Plasmodium falciparum Thioredoxin reductase (TRXR) [P61076]

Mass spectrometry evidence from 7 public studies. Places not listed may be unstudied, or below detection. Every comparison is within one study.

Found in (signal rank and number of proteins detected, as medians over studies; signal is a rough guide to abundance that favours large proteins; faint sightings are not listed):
- asexual blood stage (Plasmodium falciparum with Homo sapiens)  no. 190 of 5900 (1 study)
- gametocytes  no. 350 of 3300 (2 studies, 130 to 560)
- stage V gametocytes  no. 370 of 2300 (1 study)
- ookinetes  no. 360 of 1400 (1 study)
- cultured cells  no. 930 of 3800 (2 studies, 870 to 990)

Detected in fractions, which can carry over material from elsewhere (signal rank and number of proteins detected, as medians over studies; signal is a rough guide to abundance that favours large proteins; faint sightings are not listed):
- gametocytes, 45-60% sucrose fraction  no. 450 of 1700 (1 study)